## Central carbon metabolites in stimulated mouse splenic B cells

Naive B cells were purified from mouse spleens and stimulated in culture for 24 hours with anti-IgM and anti-CD40 plus IL-4 and IL-5, which mimics antigen and T-cell help. Metabolites were extracted, derivatised and measured by gas chromatography–mass spectrometry. These are wild-type cells from littermates of the B cell-specific Tfam knockouts studied alongside them.

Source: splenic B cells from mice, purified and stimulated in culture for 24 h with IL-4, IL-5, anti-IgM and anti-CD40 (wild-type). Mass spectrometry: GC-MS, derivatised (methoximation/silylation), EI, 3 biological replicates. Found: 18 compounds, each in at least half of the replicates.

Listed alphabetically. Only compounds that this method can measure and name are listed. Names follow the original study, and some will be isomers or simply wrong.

* 2,3-Bisphosphoglyceric acid
* 2-Oxoglutaric acid
* Aspartic acid
* Cholesterol
* Citric acid
* Fumaric acid
* Glucose
* Glutamic acid
* Glyceraldehyde 3-phosphate
* Isocitric acid
* Lactic acid
* Malic acid
* Oxaloacetic acid
* Phosphoglyceric acid
* Proline
* Pyruvic acid
* Ribose 5-phosphate
* Succinic acid

This is a small panel rather than a broad survey. It covers glycolytic intermediates, TCA cycle acids, ribose 5-phosphate, a few amino acids and cholesterol, so it shows which parts of central carbon metabolism were detected, not the full metabolite content of the cells.